# Protein composition of decellularized extracellular matrix from healthy mouse colon [1-249 of 5494]

Colons from healthy mice were decellularized, stripping away most cells and leaving the extracellular matrix scaffold, which was then digested and analysed by label-free mass spectrometry. The result shows which matrix and matrix-associated proteins make up the normal colonic scaffold. It is the baseline against which matrices from colitis models are compared.

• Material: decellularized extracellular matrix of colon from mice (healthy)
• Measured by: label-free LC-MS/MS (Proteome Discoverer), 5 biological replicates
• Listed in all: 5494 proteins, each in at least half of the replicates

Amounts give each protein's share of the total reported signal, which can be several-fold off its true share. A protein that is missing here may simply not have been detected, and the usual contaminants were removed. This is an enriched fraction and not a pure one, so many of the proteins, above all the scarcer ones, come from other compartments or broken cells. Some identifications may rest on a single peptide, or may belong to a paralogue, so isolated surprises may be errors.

• Fbn1 – Fibrillin-1; 9.9%
• Myh11 – Myosin-11; 9.7%
• Myh9 – Myosin-9; 4.5%
• Col6a2 – Collagen alpha-2(VI) chain; 3.8%
• Acta2 – Actin, aortic smooth muscle; 3.6%
• Col6a1 – Collagen alpha-1(VI) chain; 3.5%
• Hspg2 – Basement membrane-specific heparan sulfate proteoglycan core protein; 2.1%
• Postn – Periostin; 1.9%
• H4c1 – Histone H4; 1.5%
• Aspn – Asporin; 1.2%
• Eef1a1 – Elongation factor 1-alpha 1; 1.2%
• Flna – Filamin-A; 1.1%
• H2bc18 – Histone H2B type 2-B; 1%
• Lamb2 – Laminin subunit beta-2; 0.94%
• Col1a2 – Collagen alpha-2(I) chain; 0.92%
• Dcn – Decorin; 0.91%
• Tgm2 – Protein-glutamine gamma-glutamyltransferase 2; 0.86%
• Tubb4b – Tubulin beta-4B chain; 0.81%
• Col1a1 – Collagen alpha-1(I) chain; 0.78%
• Tuba1c – Tubulin alpha-1C chain; 0.76%
• Fhl1 – Four and a half LIM domains protein 1; 0.74%
• Lamc1 – Laminin subunit gamma-1; 0.74%
• H3c1 – Histone H3.1; 0.74%
• Lama5 – Laminin subunit alpha-5; 0.72%
• Actb – Actin, cytoplasmic 1; 0.61%
• Col12a1 – Collagen alpha-1(XII) chain; 0.6%
• Lama2 – Laminin subunit alpha-2; 0.54%
• Rps11 – Small ribosomal subunit protein uS17; 0.52%
• Dpt – Dermatopontin; 0.51%
• Epx – Eosinophil peroxidase; 0.5%
• H2ac25 – Histone H2A type 3; 0.49%
• Vim – Vimentin; 0.47%
• Fn1 – Fibronectin; 0.47%
• Col4a2 – Collagen alpha-2(IV) chain; 0.47%
• Des – Desmin; 0.45%
• Nid1 – Nidogen-1; 0.45%
• Prg2 – Bone marrow proteoglycan; 0.44%
• Csrp1 – Cysteine and glycine-rich protein 1; 0.44%
• Col6a4 – Collagen alpha-4(VI) chain; 0.44%
• Col4a1 – Collagen alpha-1(IV) chain; 0.42%
• Myo1c – Unconventional myosin-Ic; 0.41%
• Tinagl1 – Tubulointerstitial nephritis antigen-like; 0.38%
• Lamb1 – Laminin subunit beta-1; 0.37%
• Col6a5 – Collagen alpha-5(VI) chain; 0.37%
• Tgfbi – Transforming growth factor-beta-induced protein ig-h3; 0.35%
• Ilk – Scaffold protein ILK; 0.35%
• Fbn2 – Fibrillin-2; 0.34%
• Myh10 – Myosin-10; 0.33%
• Plec – Plectin; 0.32%
• Gapdh – Glyceraldehyde-3-phosphate dehydrogenase; 0.32%
• Ehd2 – EH domain-containing protein 2; 0.31%
• Rpl3 – Large ribosomal subunit protein uL3; 0.3%
• Rad50 – DNA repair protein RAD50; 0.3%
• Rps2 – Small ribosomal subunit protein uS5; 0.29%
• Myl6 – Myosin light polypeptide 6; 0.29%
• Vav1 – Proto-oncogene vav; 0.27%
• Rps3 – Small ribosomal subunit protein uS3; 0.27%
• Nid2 – Nidogen-2; 0.25%
• Rpl10 – Large ribosomal subunit protein uL16; 0.25%
• Rps8 – Small ribosomal subunit protein eS8; 0.25%
• Mfap2 – Microfibrillar-associated protein 2; 0.25%
• Lpp – Lipoma-preferred partner homolog; 0.23%
• Actn1 – Alpha-actinin-1; 0.22%
• Rps16 – Small ribosomal subunit protein uS9; 0.22%
• Dclk3 – Serine/threonine-protein kinase DCLK3; 0.22%
• Rps9 – Small ribosomal subunit protein uS4; 0.21%
• Smtn – Smoothelin; 0.2%
• Lmna – Prelamin-A/C; 0.19%
• Tgfb1i1 – Transforming growth factor beta-1-induced transcript 1 protein; 0.19%
• Rps3a – Small ribosomal subunit protein eS1; 0.19%
• Rab1a – Ras-related protein Rab-1A; 0.19%
• Rap1a – Ras-related protein Rap-1A; 0.19%
• Flnc – Filamin-C; 0.19%
• Prph – Peripherin; 0.19%
• Slmap – Sarcolemmal membrane-associated protein; 0.18%
• Tnc – Tenascin; 0.18%
• Ltbp4 – Latent-transforming growth factor beta-binding protein 4; 0.18%
• Rps15a – Small ribosomal subunit protein uS8; 0.18%
• Hdac4 – Histone deacetylase 4; 0.18%
• Trmt112 – Multifunctional methyltransferase subunit TRM112-like protein; 0.18%
• Rps4x – Small ribosomal subunit protein eS4; 0.18%
• Vwf – von Willebrand factor; 0.17%
• Atp2a2 – Sarcoplasmic/endoplasmic reticulum calcium ATPase 2; 0.17%
• Myl9 – Myosin regulatory light polypeptide 9; 0.17%
• Cherp – Calcium homeostasis endoplasmic reticulum protein; 0.17%
• Bgn – Biglycan; 0.16%
• Rplp0 – Large ribosomal subunit protein uL10; 0.16%
• Fbln5 – Fibulin-5; 0.16%
• Sh3gl1 – Endophilin-A2; 0.15%
• Otud6b – Deubiquitinase OTUD6B; 0.15%
• Rpl13 – Large ribosomal subunit protein eL13; 0.14%
• Mylk – Myosin light chain kinase, smooth muscle; 0.14%
• Lama4 – Laminin subunit alpha-4; 0.14%
• Dync1h1 – Cytoplasmic dynein 1 heavy chain 1; 0.13%
• Hnrnpm – Heterogeneous nuclear ribonucleoprotein M; 0.13%
• Lims1 – LIM and senescent cell antigen-like-containing domain protein 1; 0.13%
• Hnrnpu – Heterogeneous nuclear ribonucleoprotein U; 0.13%
• Tufm – Elongation factor Tu, mitochondrial; 0.13%
• Cltc – Clathrin heavy chain 1; 0.13%
• Emilin1 – EMILIN-1; 0.12%
• Pdlim7 – PDZ and LIM domain protein 7; 0.12%
• Mfap4 – Microfibril-associated glycoprotein 4; 0.12%
• Col4a3 – Collagen alpha-3(IV) chain; 0.12%
• Fgg – Fibrinogen gamma chain; 0.12%
• Col18a1 – Collagen alpha-1(XVIII) chain; 0.12%
• Ctnnd1 – Catenin delta-1; 0.12%
• Stom – Stomatin; 0.12%
• Rpl4 – Large ribosomal subunit protein uL4; 0.12%
• Banf1 – Barrier-to-autointegration factor; 0.12%
• Mfap5 – Microfibrillar-associated protein 5; 0.11%
• Rpl14 – Large ribosomal subunit protein eL14; 0.11%
• Dpf1 – Zinc finger protein neuro-d4; 0.11%
• Prdx1 – Peroxiredoxin-1; 0.11%
• Ddx3x – ATP-dependent RNA helicase DDX3X; 0.11%
• Rpl9 – Large ribosomal subunit protein uL6; 0.11%
• Ccdc88b – Coiled-coil domain-containing protein 88B; 0.11%
• Actr2 – Actin-related protein 2; 0.11%
• Tubb5 – Tubulin beta-5 chain; 0.11%
• Pdzd4 – PDZ domain-containing protein 4; 0.11%
• Rps18 – Small ribosomal subunit protein uS13; 0.11%
• Rack1 – Small ribosomal subunit protein RACK1; 0.11%
• Hnrnph1 – Heterogeneous nuclear ribonucleoprotein H; 0.1%
• Hspb1 – Heat shock protein beta-1; 0.1%
• Pck2 – Phosphoenolpyruvate carboxykinase [GTP], mitochondrial; 0.1%
• Rras – Ras-related protein R-Ras; 0.1%
• Rpl24 – Large ribosomal subunit protein eL24; 0.1%
• Rpl18 – Large ribosomal subunit protein eL18; 0.1%
• Efemp1 – EGF-containing fibulin-like extracellular matrix protein 1; 0.1%
• Atp5pb – ATP synthase peripheral stalk subunit b, mitochondrial; 0.099%
• Rps6 – Small ribosomal subunit protein eS6; 0.098%
• Rps26 – Small ribosomal subunit protein eS26; 0.097%
• Epb41l2 – Band 4.1-like protein 2; 0.097%
• Fgb – Fibrinogen beta chain; 0.097%
• Rpl18a – Large ribosomal subunit protein eL20; 0.097%
• Bag3 – BAG family molecular chaperone regulator 3; 0.096%
• Gnai2 – Guanine nucleotide-binding protein G(i) subunit alpha-2; 0.096%
• Lama3 – Laminin subunit alpha-3; 0.094%
• Dmd – Dystrophin; 0.09%
• Lamb3 – Laminin subunit beta-3; 0.089%
• Lum – Lumican; 0.089%
• Muc2 – Mucin-2; 0.088%
• Cav1 – Caveolin-1; 0.087%
• Rpl27a – Large ribosomal subunit protein uL15; 0.085%
• Rpl17 – Large ribosomal subunit protein uL22; 0.084%
• Prelp – Prolargin; 0.084%
• Sptbn1 – Spectrin beta chain, non-erythrocytic 1; 0.083%
• Rps23 – Small ribosomal subunit protein uS12; 0.08%
• Gbp5 – Guanylate-binding protein 5; 0.08%
• Rpl23 – Large ribosomal subunit protein uL14; 0.079%
• Vdac2 – Non-selective voltage-gated ion channel VDAC2; 0.079%
• Rhoa – Transforming protein RhoA; 0.078%
• Ap2m1 – AP-2 complex subunit mu; 0.077%
• Ago2 – Protein argonaute-2; 0.074%
• Gvin1 – Interferon-induced very large GTPase 1; 0.074%
• Hnrnpul2 – Heterogeneous nuclear ribonucleoprotein U-like protein 2; 0.073%
• Tln1 – Talin-1; 0.073%
• Phldb1 – Pleckstrin homology-like domain family B member 1; 0.071%
• Hspa8 – Heat shock cognate 71 kDa protein; 0.069%
• Rps5 – Small ribosomal subunit protein uS7; 0.069%
• Sntb2 – Beta-2-syntrophin; 0.067%
• Eif4a1 – Eukaryotic initiation factor 4A-I; 0.066%
• Erc2 – ERC protein 2; 0.065%
• Rpl21 – Large ribosomal subunit protein eL21; 0.065%
• Crip2 – Cysteine-rich protein 2; 0.064%
• Nfib – Nuclear factor 1 B-type; 0.063%
• Mfhas1 – Malignant fibrous histiocytoma-amplified sequence 1 homolog; 0.063%
• Tp53bp2 – Apoptosis-stimulating of p53 protein 2; 0.063%
• Map3k6 – Mitogen-activated protein kinase kinase kinase 6; 0.063%
• Rps20 – Small ribosomal subunit protein uS10; 0.062%
• Sptan1 – Spectrin alpha chain, non-erythrocytic 1; 0.062%
• Rpl13a – Large ribosomal subunit protein uL13; 0.062%
• Rpl11 – Large ribosomal subunit protein uL5; 0.061%
• Cyria – CYFIP-related Rac1 interactor A; 0.06%
• Synm – Synemin; 0.06%
• Ran – GTP-binding nuclear protein Ran; 0.06%
• Cavin1 – Caveolae-associated protein 1; 0.06%
• Arf4 – ADP-ribosylation factor 4; 0.059%
• Dock7 – Dedicator of cytokinesis protein 7; 0.059%
• Lims2 – LIM and senescent cell antigen-like-containing domain protein 2; 0.059%
• Fga – Fibrinogen alpha chain; 0.059%
• Tagln – Transgelin; 0.059%
• Tomm34 – Mitochondrial import receptor subunit TOM34; 0.059%
• Arf3 – ADP-ribosylation factor 3; 0.059%
• Cnn1 – Calponin-1; 0.058%
• Rps27 – Small ribosomal subunit protein eS27; 0.058%
• Myadm – Myeloid-associated differentiation marker; 0.057%
• Flot2 – Flotillin-2; 0.057%
• Tmem43 – Transmembrane protein 43; 0.057%
• Jade2 – E3 ubiquitin-protein ligase Jade-2; 0.057%
• Rpl7 – Large ribosomal subunit protein uL30; 0.057%
• Mbnl1 – Muscleblind-like protein 1; 0.057%
• Nup155 – Nuclear pore complex protein Nup155; 0.056%
• Rpl34 – Large ribosomal subunit protein eL34; 0.056%
• Rpl28 – Large ribosomal subunit protein eL28; 0.056%
• Kank2 – KN motif and ankyrin repeat domain-containing protein 2; 0.055%
• Itga1 – Integrin alpha-1; 0.055%
• Rpl32 – Large ribosomal subunit protein eL32; 0.055%
• Nedd4 – E3 ubiquitin-protein ligase NEDD4; 0.054%
• Svep1 – Sushi, von Willebrand factor type A, EGF and pentraxin domain-containing protein 1; 0.054%
• Agrn – Agrin; 0.054%
• Tubb2a – Tubulin beta-2A chain; 0.054%
• Vcan – Versican core protein; 0.053%
• Vcl – Vinculin; 0.053%
• Morc3 – MORC family CW-type zinc finger protein 3; 0.053%
• Ifitm3 – Interferon-induced transmembrane protein 3; 0.053%
• Rpl15 – Large ribosomal subunit protein eL15; 0.053%
• Tubb6 – Tubulin beta-6 chain; 0.052%
• Immt – MICOS complex subunit Mic60; 0.05%
• Rpl35a – Large ribosomal subunit protein eL33; 0.05%
• Stx11 – Syntaxin-11; 0.049%
• Rab7a – Ras-related protein Rab-7a; 0.049%
• Acsf2 – Medium-chain acyl-CoA ligase ACSF2, mitochondrial; 0.049%
• Rpl37a – Large ribosomal subunit protein eL43; 0.049%
• Rps24 – Small ribosomal subunit protein eS24; 0.049%
• Pcbp1 – Poly(rC)-binding protein 1; 0.049%
• Syk – Tyrosine-protein kinase SYK; 0.049%
• Synpo2 – Synaptopodin-2; 0.048%
• Pxn – Paxillin; 0.048%
• Ell3 – RNA polymerase II elongation factor ELL3; 0.047%
• Slc25a5 – ADP/ATP translocase 2; 0.047%
• Psmc3 – 26S proteasome regulatory subunit 6A; 0.047%
• Rpl5 – Large ribosomal subunit protein uL18; 0.047%
• Arl8b – ADP-ribosylation factor-like protein 8B; 0.047%
• Itgb4 – Integrin beta-4; 0.047%
• H2ac20 – Histone H2A type 2-C; 0.047%
• Myo1g – Unconventional myosin-Ig; 0.047%
• Cad – Multifunctional protein CAD; 0.047%
• Gfpt1 – Glutamine--fructose-6-phosphate aminotransferase [isomerizing] 1; 0.046%
• Pdlim3 – PDZ and LIM domain protein 3; 0.046%
• Syne1 – Nesprin-1; 0.046%
• Ass1 – Argininosuccinate synthase; 0.045%
• Tuba4a – Tubulin alpha-4A chain; 0.045%
• Pgm5 – Phosphoglucomutase-like protein 5; 0.045%
• Tardbp – TAR DNA-binding protein 43; 0.044%
• Rps12 – Small ribosomal subunit protein eS12; 0.044%
• Cdc42bpb – Serine/threonine-protein kinase MRCK beta; 0.043%
• Ehd4 – EH domain-containing protein 4; 0.043%
• Pnkd – Probable thioesterase PNKD; 0.043%
• Rhog – Rho-related GTP-binding protein RhoG; 0.043%
• Myo6 – Unconventional myosin-VI; 0.043%
• Gcn1 – Stalled ribosome sensor GCN1; 0.043%
• Tmod3 – Tropomodulin-3; 0.043%
• Tgfbr2 – TGF-beta receptor type-2; 0.043%
• Macroh2a1 – Core histone macro-H2A.1; 0.042%
• Upf1 – Regulator of nonsense transcripts 1; 0.042%
• Rps10 – Small ribosomal subunit protein eS10; 0.042%
• Mvp – Major vault protein; 0.041%
• Fhl2 – Four and a half LIM domains protein 2; 0.041%
• Rps13 – Small ribosomal subunit protein uS15; 0.04%

Matrix proteins lead the list, including fibrillin-1, collagen VI chains, the basement membrane proteoglycan perlecan (Hspg2), periostin, asporin, decorin and laminins. Smooth muscle myosin (Myh11), smooth muscle actin and histones rank high as well, so decellularization leaves substantial residual cytoskeletal and nuclear material from the muscle layers and other cells. The eosinophil granule proteins Epx and Prg2 probably come from the eosinophils that normally populate the colonic lamina propria.